## GCN1 (GCN1 activator of EIF2AK4) in Bos taurus

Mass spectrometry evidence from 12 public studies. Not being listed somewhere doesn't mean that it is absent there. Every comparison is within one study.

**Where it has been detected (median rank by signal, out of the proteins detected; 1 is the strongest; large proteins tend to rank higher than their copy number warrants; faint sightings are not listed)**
kidney: rank 130 of 5200 (1 study)
MDBK cells: rank 140 of 3100 (1 study)
MDBK cells (Bos taurus with Caprine alphaherpesvirus 1): rank 160 of 3100 (1 study)
rumen epithelium: rank 190 of 3000 (1 study)
arcuate nucleus: rank 260 of 4300 (1 study)
granulosa cells: rank 520 of 4100 (1 study)
anterior pituitary: rank 690 of 3800 (1 study)
endometrial epithelial cells: rank 640 of 1700 (1 study)
blastocyst: rank 1100 of 2200 (2 studies, 810 to 1400)
testis: rank 1800 of 4400 (1 study)
sperm: rank 1600 of 2500 (1 study)
myoblasts: rank 2500 of 4800 (1 study)